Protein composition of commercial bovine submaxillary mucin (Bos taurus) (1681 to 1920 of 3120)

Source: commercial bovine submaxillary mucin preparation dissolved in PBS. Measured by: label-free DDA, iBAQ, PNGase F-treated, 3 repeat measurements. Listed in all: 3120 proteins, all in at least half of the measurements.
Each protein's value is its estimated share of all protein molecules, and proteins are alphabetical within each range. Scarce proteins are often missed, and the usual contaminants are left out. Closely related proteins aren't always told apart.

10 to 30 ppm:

| gene name | accession | protein |
| --- | --- | --- |
| A0A3Q1NBT6 | A0A3Q1NBT6 | Chorein N-terminal domain-containing protein |
| ACAA1 | Q3ZC41 | Acetyl-CoA acyltransferase 1 |
| ACSS2 | A0A3Q1MB37 | Propionate--CoA ligase |
| AGT | P01017 | Angiotensinogen |
| AIFM1 | E1BJA2 | Apoptosis inducing factor mitochondria associated 1 |
| ANXA7 | P20072 | Annexin A7 |
| AP3B1 | Q32PG1 | AP-3 complex subunit beta-1 |
| APBB1IP | Q3MHM0 | Amyloid beta protein binding family B member 1 interacting protein |
| APPL2 | Q1RMW4 | Adaptor protein, phosphotyrosine interacting with PH domain and leucine zipper 2 |
| ARHGEF37 | F1MJ96 | Rho guanine nucleotide exchange factor 37 |
| ARHGEF7 | A0A3Q1M3G8 | Rho guanine nucleotide exchange factor 7 |
| ARL3 | Q2TBW6 | ADP-ribosylation factor-like protein 3 |
| ARMT1 | A3KMX8 | Damage-control phosphatase ARMT1 |
| ATXN3 | A6H799 | Ubiquitinyl hydrolase 1 |
| BAG5 | Q2TA08 | BAG family molecular chaperone regulator 5 |
| BIN1 | Q2KJ23 | Bridging integrator 1 |
| BSPRY | F1MKU3 | B-box and SPRY domain containing |
| BZW2 | A0A3S5ZP35 | Basic leucine zipper and W2 domains 2 |
| C19H17orf75 | E1BCP5 | Chromosome 19 C17orf75 homolog |
| C2 | Q3SYW2 | Complement C2 |
| C4A | E1BH06 | Complement component 4A |
| C8B | F1N102 | Complement component C8 beta chain |
| CA12 | A0A3Q1NIM8 | Carbonic anhydrase |
| CA13 | A0A3Q1NEZ9 | Carbonic anhydrase |
| CAPG | Q865V6 | Macrophage-capping protein |
| CARHSP1 | Q2NKU4 | Calcium regulated heat stable protein 1 |
| CCDC25 | Q3SZX8 | Coiled-coil domain-containing protein 25 |
| CCDC91 | A0A3Q1MMY8 | Coiled-coil domain containing 91 |
| CD34 | Q9XS61 | CD34 |
| CD99 | A0A3Q1NN33 | CD99 molecule |
| CEACAM1 | Q6VAN5 | Carcinoembryonic antigen-related cell adhesion molecule 1 isoform 3Ss |
| CFI | A0A3Q1M2A8 | Complement factor I |
| CHID1 | Q5EAB4 | Chitinase domain-containing protein 1 |
| CHORDC1 | Q29RL2 | Cysteine and histidine-rich domain-containing protein 1 |
| CHP1 | Q3SYS6 | Calcineurin B homologous protein 1 |
| CIAO2A | Q3T0U7 | Cytosolic iron-sulfur assembly component 2A |
| CLINT1 | A7Z035 | Clathrin interactor 1 |
| CLPP | Q2KHU4 | ATP-dependent Clp protease proteolytic subunit, mitochondrial |
| CNN2 | Q3SYU6 | Calponin-2 |
| CNN3 | Q32L92 | Calponin-3 |
| COG4 | Q3MHG0 | Conserved oligomeric Golgi complex subunit 4 |
| COG5 | G3N173 | Conserved oligomeric Golgi complex subunit 5 |
| COL15A1 | A0A3Q1MUA3 | Collagen type XV alpha 1 chain |
| CPB2 | Q2KIG3 | Carboxypeptidase B2 |
| CPNE3 | A5PJY9 | CPNE3 protein |
| CRELD2 | Q2KIT5 | Protein disulfide isomerase CRELD2 |
| CRYAB | P02510 | Alpha-crystallin B chain |
| CSK | Q0VBZ0 | Tyrosine-protein kinase CSK |
| CTNNBL1 | O62703 | Beta-catenin-like protein 1 |
| CTNND1 | A0A3Q1M7R4 | Catenin delta 1 |
| CTSA | Q3MI05 | Lysosomal protective protein |
| CUL4B | E1BFD5 | Cullin 4B |
| CUTC | H7BWV5 | Copper homeostasis protein cutC homolog |
| CYFIP1 | E1BN47 | Cytoplasmic FMR1-interacting protein |
| CYP11A1 | P00189 | Cholesterol side-chain cleavage enzyme, mitochondrial |
| CYTH2 | Q2KI41 | Cytohesin-2 |
| DAG1 | O18738 | Dystroglycan 1 |
| DHDH | Q148L6 | Trans-1,2-dihydrobenzene-1,2-diol dehydrogenase |
| DHRS1 | Q2KIS4 | Dehydrogenase/reductase (SDR family) member 1 |
| DLG1 | A0A3Q1MFJ1 | Discs large MAGUK scaffold protein 1 |
| DLGAP4 | A0JNK4 | Discs, large (Drosophila) homolog-associated protein 4 |
| DNAJA2 | Q2HJ94 | DnaJ homolog subfamily A member 2 |
| DNAJC8 | E1BCE0 | DnaJ heat shock protein family (Hsp40) member C8 |
| DOHH | Q0VC53 | Deoxyhypusine hydroxylase |
| DRG1 | Q3MHP5 | Developmentally-regulated GTP-binding protein 1 |
| DYNC1H1 | E1BDX8 | Dynein cytoplasmic 1 heavy chain 1 |
| DYNLT1 | P63171 | Dynein light chain Tctex-type 1 |
| E1BLI3 | E1BLI3 | ULP_PROTEASE domain-containing protein |
| ECPAS | F1MGK9 | Ecm29 proteasome adaptor and scaffold |
| EEF2K | E1BEM1 | Eukaryotic elongation factor 2 kinase |
| EHD4 | E1BJV0 | EH domain containing 4 |
| EIF2B3 | A5PJI7 | Translation initiation factor eIF2B subunit gamma |
| EIF2S2 | Q5E9D0 | Eukaryotic translation initiation factor 2 subunit 2 |
| EIF3G | Q3ZC12 | Eukaryotic translation initiation factor 3 subunit G |
| EIF4A3 | Q2NL22 | Eukaryotic initiation factor 4A-III |
| ELAPOR1 | F1MIM6 | Endosome-lysosome associated apoptosis and autophagy regulator 1 |
| EPM2AIP1 | F1MVT7 | EPM2A interacting protein 1 |
| ERAP2 | A6QPT7 | Endoplasmic reticulum aminopeptidase 2 |
| FAF1 | A0A3Q1MGZ7 | Fas associated factor 1 |
| FAHD1 | Q2HJ98 | Oxaloacetate tautomerase FAHD1, mitochondrial |
| FBXO6 | Q3SX24 | F-box only protein 6 |
| FGF1 | P03968 | Fibroblast growth factor 1 |
| FGGY | E1BNF8 | FGGY carbohydrate kinase domain containing |
| FHIT | Q1KZG4 | Bis(5'-adenosyl)-triphosphatase |
| FLJ36812 | Q58D71 | Leucine-rich repeat-containing protein 57 |
| FPGT | E1B9U5 | Fucose-1-phosphate guanylyltransferase |
| FTO | A0A3Q1M724 | Alpha-ketoglutarate-dependent dioxygenase FTO |
| GABARAPL1/GABARAP | Q8HYB6 | Gamma-aminobutyric acid receptor-associated protein-like 1 |
| GAK | Q2KJH2 | Cyclin G associated kinase |
| GALK1 | A6H768 | Galactokinase |
| GAPVD1 | A5D794 | GTPase-activating protein and VPS9 domain-containing protein 1 |
| GATM | Q2HJ74 | Glycine amidinotransferase, mitochondrial |
| GBF1 | E1BMC4 | Golgi brefeldin A resistant guanine nucleotide exchange factor 1 |
| GLRX5 | A6QLZ6 | GLRX5 protein |
| GLYR1 | A4FUF0 | Cytokine-like nuclear factor N-PAC |
| GNE | F1MIL9 | Glucosamine (UDP-N-acetyl)-2-epimerase/N-acetylmannosamine kinase |
| GPC4 | F1MCX1 | Glypican 4 |
| GPHN | A0A3Q1M0G3 | Gephyrin |
| GPT2 | A0A3Q1M4C5 | Alanine transaminase |
| GRWD1 | Q1JQD2 | Glutamate-rich WD repeat-containing protein 1 |
| GTPBP1 | Q58DC5 | GTP-binding protein 1 |
| HDAC6 | A0A3Q1M7Y1 | Histone deacetylase 6 |
| HEXA | Q0V8R6 | Beta-hexosaminidase subunit alpha |
| HINT3 | Q2YDJ4 | Adenosine 5'-monophosphoramidase HINT3 |
| HMGCL | Q29448 | Hydroxymethylglutaryl-CoA lyase, mitochondrial |
| HNRNPH2 | Q3SZF3 | Heterogeneous nuclear ribonucleoprotein H2 |
| HOOK1 | A0A3Q1M428 | Hook microtubule tethering protein 1 |
| HSPA13 | Q2TBX4 | Heat shock 70 kDa protein 13 |
| HYI | E1BAZ4 | Putative hydroxypyruvate isomerase |
| ILK | Q3SWY2 | Scaffold protein ILK |
| IPO4 | A0A3Q1N3C7 | Importin 4 |
| IRF3 | Q4JF28 | Interferon regulatory factor 3 |
| ITGB1 | P53712 | Integrin beta-1 |
| KHSRP | A0A3Q1NE05 | KH-type splicing regulatory protein |
| KIF13B | A0A3Q1NM85 | Kinesin family member 13B |
| LACTB2 | Q1LZ83 | Endoribonuclease LACTB2 |
| LFNG | Q2KJ92 | Beta-1,3-N-acetylglucosaminyltransferase lunatic fringe |
| LIPA | A6H713 | Lipase |
| LOC515551 | G3MYQ6 | DNA damage inducible 1 homolog 2 |
| LOC784070 | E1BHR3 | LOC784070 protein |
| LRG1 | Q2KIF2 | Leucine-rich alpha-2-glycoprotein 1 |
| MAP1B | A0A3Q1MTY6 | Microtubule associated protein 1B |
| MAP1S | A6QQ70 | Microtubule-associated protein 1S |
| MEMO1 | Q2HJH7 | Protein MEMO1 |
| MOBKL3 | A4FUE6 | MOB family member 4, phocein |
| MRI1 | Q2NL31 | Methylthioribose-1-phosphate isomerase |
| MTA2 | Q1RMW3 | Metastasis associated 1 family member 2 |
| MTHFS | Q1RMT3 | 5-formyltetrahydrofolate cyclo-ligase |
| MYO6 | E1BPK6 | Unconventional myosin-VI |
| MYOC | Q9XTA3 | Myocilin |
| NAA10 | Q2KI14 | N-alpha-acetyltransferase 10 |
| NAAA | F1MN16 | Ceramidase |
| NASP | Q2T9P4 | Nuclear autoantigenic sperm protein |
| NBN | Q3SZL4 | Mediator of DNA damage checkpoint protein 1 |
| NEK9 | F1MM88 | NIMA related kinase 9 |
| NELFCD | F1MW69 | Negative elongation factor complex member C/D |
| NLN | A2VDQ5 | Neurolysin, mitochondrial |
| NSF | F1MZU2 | Vesicle-fusing ATPase |
| NT5E | Q05927 | 5'-nucleotidase |
| NTAQ1 | Q3T0D3 | Protein N-terminal glutamine amidohydrolase |
| NUDT12 | Q29RH3 | NAD-capped RNA hydrolase NUDT12 |
| OLFML1 | F1N583 | Olfactomedin like 1 |
| OLFML3 | Q0VCP3 | Olfactomedin-like protein 3 |
| OSBPL9 | A0A3Q1MKV7 | Oxysterol-binding protein |
| OVOS2 | F1MB90 | Ovostatin 2 |
| OXR1 | A5PKL1 | Oxidation resistance protein 1 |
| PANK4 | F1MLD0 | 4-phosphopantetheine phosphatase |
| PCYOX1 | F1N2K1 | Prenylcysteine oxidase 1 |
| PDHX | P22439 | Pyruvate dehydrogenase protein X component |
| PDLIM1 | Q5E9E1 | PDZ and LIM domain protein 1 |
| PEA15 | Q0VCY8 | Astrocytic phosphoprotein PEA-15 |
| PFKFB2 | P26285 | 6-phosphofructo-2-kinase/fructose-2,6-bisphosphatase 2 |
| PGAM2 | Q32KV0 | Phosphoglycerate mutase 2 |
| PHYH | O18778 | Phytanoyl-CoA dioxygenase, peroxisomal |
| PHYHD1 | Q0IIB1 | Phytanoyl-CoA dioxygenase domain-containing protein 1 |
| PLCG2 | A0A3Q1MMD9 | 1-phosphatidylinositol 4,5-bisphosphate phosphodiesterase gamma |
| PLG | P06868 | Plasminogen |
| PODN | E1BHH6 | Podocan |
| POLE3 | Q3SZN5 | DNA polymerase epsilon subunit 3 |
| PPM1B | O62830 | Protein phosphatase 1B |
| PPP3CC | A5D7T5 | Serine/threonine-protein phosphatase |
| PPP4R1 | F1MRS1 | Protein phosphatase 4 regulatory subunit 1 |
| PRUNE1 | Q5E9Y6 | Exopolyphosphatase PRUNE1 |
| PRXL2A | Q3ZBK2 | Peroxiredoxin-like 2A |
| PSMB10 | Q3T0T1 | Proteasome subunit beta type-10 |
| PSMD9 | Q3SZ19 | 26S proteasome non-ATPase regulatory subunit 9 |
| PSME3 | E1BM26 | Proteasome activator subunit 3 |
| PSMG2 | Q2NL24 | Proteasome assembly chaperone 2 |
| PTGR3 | Q24K16 | Prostaglandin reductase-3 |
| RAB25 | Q58DW6 | Ras-related protein Rab-25 |
| RAB35 | A5D7E0 | RAB35 protein |
| RAB3GAP1 | A4FUE5 | Rab3 GTPase-activating protein catalytic subunit |
| RAVER1 | A4FUZ2 | Ribonucleoprotein, PTB binding 1 |
| RBKS | E1BJH7 | Ribokinase |
| RBM39 | A0A3Q1LWZ4 | RNA binding motif protein 39 |
| RCC2 | A6QL85 | RCC2 protein |
| RELA | A1XG22 | NF-kappaB transcription factor p65 subunit |
| RPLP2 | P42899 | Large ribosomal subunit protein P2 |
| RPN2 | Q3SZI6 | Dolichyl-diphosphooligosaccharide--protein glycosyltransferase subunit 2 |
| RRAS2 | A5PKL2 | RAS related 2 |
| RUVBL2 | Q2TBU9 | RuvB-like 2 |
| SAAL1 | E1BD67 | Serum amyloid A like 1 |
| SCRIB | A0A3Q1LUY1 | Scribble planar cell polarity protein |
| SCRN2 | F1N3R0 | Secernin 2 |
| SEPTIN10 | Q2KJB1 | Septin-10 |
| SERPINA7 | Q9TT36 | Thyroxine-binding globulin |
| SF3A1 | A2VDN6 | Splicing factor 3A subunit 1 |
| SF3B1 | F1MX61 | Splicing factor 3b subunit 1 |
| SH3BGRL3 | Q3ZCL8 | SH3 domain-binding glutamic acid-rich-like protein 3 |
| SH3BP1 | E1BH11 | SH3 domain binding protein 1 |
| SH3GLB2 | Q08DK5 | Endophilin-B2 |
| SIRT5 | Q3ZBQ0 | NAD-dependent protein deacylase sirtuin-5, mitochondrial |
| SNRNP70 | Q1RMR2 | U1 small nuclear ribonucleoprotein 70 kDa |
| SNRPA1 | A6H788 | SNRPA1 protein |
| SNX4 | A1A4L0 | Sorting nexin-4 |
| SNX6 | Q2KI35 | Sorting nexin 6 |
| SRA1 | Q2HJF6 | Steroid receptor RNA activator 1 |
| SRP9 | Q2NKU2 | Signal recognition particle 9 kDa protein |
| SRSF9 | A4FUC6 | SFRS9 protein |
| SSRP1 | A6QQT5 | FACT complex subunit SSRP1 |
| SUGT1 | Q2KIK0 | Protein SGT1 homolog |
| SULT1E1 | P19217 | Sulfotransferase 1E1 |
| SUPT16H | E1BNP8 | FACT complex subunit |
| SURF4 | A7YY49 | Surfeit locus protein 4 |
| SYNE2 | F1MF78 | Spectrin repeat containing nuclear envelope protein 2 |
| TACC1 | F1MSQ8 | Transforming acidic coiled-coil containing protein 1 |
| TARDBP | Q2KJ45 | TAR DNA-binding protein 43 |
| TBC1D13 | F1MXD4 | TBC1 domain family member 13 |
| TCEA1 | Q29RL9 | Transcription elongation factor A protein 1 |
| TESC | F1MDB6 | Tescalcin |
| TFAM | Q0II87 | Transcription factor A, mitochondrial |
| THEM4 | A1A4L1 | Acyl-coenzyme A thioesterase THEM4 |
| THG1L | Q05B50 | Probable tRNA(His) guanylyltransferase |
| TIA1 | A0A3Q1LP63 | TIA1 cytotoxic granule associated RNA binding protein |
| TIMM13 | A1A4M0 | Mitochondrial import inner membrane translocase subunit |
| TJP1 | F1N2D3 | Tight junction protein 1 |
| TJP2 | A0A3Q1NJS7 | Tight junction protein 2 |
| TMEM102 | Q1LZD1 | Transmembrane protein 102 |
| TMEM33 | A0A3Q1M5C4 | Transmembrane protein 33 |
| TNXB | O18977 | Tenascin XB |
| TOLLIP | Q2LGB5 | Toll-interacting protein |
| TPD52 | A5D9E1 | Uncharacterized protein |
| TPPP3 | Q3ZCC8 | Tubulin polymerization-promoting protein family member 3 |
| TRAPPC4 | Q2TBL9 | Trafficking protein particle complex subunit 4 |
| TRIM29 | E1BEZ4 | Tripartite motif containing 29 |
| TRMT5 | Q3MHN8 | tRNA (guanine(37)-N(1))-methyltransferase |
| TTPAL | F1MTT2 | TTPAL protein |
| U2AF1/U2AF1L4 | A1A4K8 | Splicing factor U2AF 35 kDa subunit |
| UBE2B | Q32P99 | Ubiquitin-conjugating enzyme E2 B |
| UBL7 | Q2KIS3 | Ubiquitin-like protein 7 |
| UBR1 | E1BIW0 | E3 ubiquitin-protein ligase |
| UBXN7 | F1MUA8 | UBX domain-containing protein 7 |
| UPF1 | E1BEK9 | UPF1 RNA helicase and ATPase |
| VAPB | A2VDZ9 | Vesicle-associated membrane protein-associated protein B |
| VASP | Q2TA49 | Vasodilator-stimulated phosphoprotein |
| VPS13C | A0A3Q1MYM4 | Vacuolar protein sorting 13 homolog C |
| VPS28 | Q3T178 | Vacuolar protein sorting-associated protein 28 homolog |
| WDR91 | Q2HJE1 | WD repeat-containing protein 91 |
| WIPI1 | A6H710 | MGC159964 protein |
| XRCC5 | A7MBA7 | X-ray repair cross complementing 5 |